**Lymphocyte antigen 6C2 (Ly6c2) in Mus musculus [P0CW03]**

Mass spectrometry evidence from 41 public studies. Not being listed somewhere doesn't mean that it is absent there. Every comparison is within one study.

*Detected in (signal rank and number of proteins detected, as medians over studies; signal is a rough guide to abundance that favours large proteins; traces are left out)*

urine: no. 82 of 500 (4 studies, 43 to 170)
blood myeloid cells: no. 330 of 6000 (1 study)
bone marrow inflammatory monocytes: no. 440 of 6700 (1 study)
forearm bone: no. 820 of 6400 (1 study)
pelvis: no. 810 of 6100 (1 study)
femur: no. 820 of 6200 (1 study)
lung neutrophils: no. 710 of 4200 (1 study)
lineage-negative bone marrow cells: no. 760 of 4000 (1 study)
calvaria: no. 1200 of 4600 (1 study)
synovial fluid: no. 810 of 2000 (1 study)
spleen: no. 1600 of 7500 (5 studies, 990 to 5200)
bone marrow: no. 1100 of 2500 (3 studies, 360 to 1200)
cytotoxic T cells: no. 2200 of 6600 (3 studies, 990 to 3100)
CD4+ T cells: no. 2200 of 6100 (3 studies, 870 to 4000)
CD8 T cells: no. 2300 of 6800 (4 studies, 580 to 5300)
T-cell blasts: no. 2100 of 4100 (1 study)
preosteoclasts: no. 2500 of 5600 (1 study)
bone marrow neutrophils: no. 2200 of 4100 (2 studies, 1500 to 2900)
spinal cord macrophages: no. 3200 of 8400 (1 study)
lung: no. 3500 of 8500 (2 studies, 2400 to 4700)
blood progenitor cells: no. 4500 of 8300 (1 study)
intestine: no. 5300 of 8000 (1 study)

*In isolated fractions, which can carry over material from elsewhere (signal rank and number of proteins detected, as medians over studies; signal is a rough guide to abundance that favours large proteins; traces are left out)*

bone marrow, membranes: no. 490 of 8500 (1 study)
T-cell blasts, exosomes: no. 350 of 3500 (1 study)
bone marrow neutrophils, neutrophil extracellular traps: no. 680 of 4600 (1 study)
bone marrow neutrophils, neutrophil extracellular traps (Mus musculus with SFTS virus): no. 640 of 4200 (1 study)

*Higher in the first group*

FOXK1 overexpression vs empty vector, non-stimulated [primary CD4+ T cells from mice transduced with a Foxk1 vector vs primary CD4+ T cells from mice transduced with an empty vector]: 2.3x (n=4)
SGC-0946 vs DMSO [mouse CD8 T cells activated and expanded in culture for 8 days]: 1.7x (n=4)
liver-specific Uox knockout vs control [kidney of mice with hepatocyte-specific Uox deletion and control mice]: quantified only in Uox cko (n=6)
CDAHFD vs regular chow [liver of mice]: 7.4x (n=6)

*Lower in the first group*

Compound 27 Elovl1 inhibitor (7 days) vs vehicle [membrane fraction of bone marrow cells from INR leukemic mice co-cultured with bone marrow endothelial cells]: 1.6x (n=3)
CD3/CD28 activation for 48 h vs non-stimulated, empty vector [primary CD4+ T cells from mice transduced with an empty vector]: 1.6x (n=4)
CD3/CD28 stimulation for 48 h vs not stimulated, Foxk1 knockout [CD8+ T cells from wild-type mice]: 2.8x (n=4)
4 weeks vs 1 week of age [liver of C57BL/6J mice]: 5.6x (n=10)

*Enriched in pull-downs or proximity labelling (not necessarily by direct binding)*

lock-HRP conjugate vs unlinked lock and HRP mixture, on pMHC N4 probes [streptavidin pull-downs of biotin-tagged proteins from OT-1 CD8+ T cells on DNA tension probe surfaces presenting pMHC N4]: 3.7x (n=3)

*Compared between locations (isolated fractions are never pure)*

pDC vs cDC2 [Mus musculus]: 5.5x higher (n=4)
exosomes vs parental cell lysate [Mus musculus T-cell blasts]: 26x higher (n=3)
CD8+ vs CD4+ T-cell blast lysate [Mus musculus T-cell blasts]: quantified only in CD8 T cells (n=3)